# PA2854 – L,D-TPase catalytic domain-containing protein in Pseudomonas aeruginosa

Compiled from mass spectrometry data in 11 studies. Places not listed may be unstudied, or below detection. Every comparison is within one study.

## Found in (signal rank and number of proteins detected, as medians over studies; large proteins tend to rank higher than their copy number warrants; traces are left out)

* cultured cells (Pseudomonas aeruginosa with Pseudomonas phage phiKZ) — rank 510 of 3000 (2 studies, 440 to 580)
* cultured cells — rank 580 of 3300 (7 studies, 450 to 1300)
* cultured cells (Pseudomonas aeruginosa with Pseudomonas phage WCHPA-P1) — rank 860 of 3400 (1 study)
* intracellular in epithelial cells (Pseudomonas aeruginosa with Homo sapiens) — rank 1200 of 4200 (1 study)

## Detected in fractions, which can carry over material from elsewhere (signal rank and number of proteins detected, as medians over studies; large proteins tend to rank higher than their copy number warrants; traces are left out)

* cultured cells, soluble fraction — rank 380 of 2200 (1 study)
* cultured cells, cell surface — rank 260 of 930 (1 study)

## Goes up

* Pseudomonas aeruginosa clinical isolate LESB58 grown in cation-adjusted Mueller-Hinton broth; hydrogen peroxide (2 h) vs untreated 2 h control: 1.6x (n=4)

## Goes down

* Pseudomonas aeruginosa clinical isolate LESB58 grown in cation-adjusted Mueller-Hinton broth; aztreonam (4 h) vs untreated 4 h control: 2.1x (n=4)
* Pseudomonas aeruginosa clinical isolate LESB58 grown in cation-adjusted Mueller-Hinton broth; carbenicillin (4 h) vs untreated 4 h control: 1.6x (n=4)
* Pseudomonas aeruginosa clinical isolate LESB58 grown in cation-adjusted Mueller-Hinton broth; piperacillin (4 h) vs untreated 4 h control: 2.2x (n=4)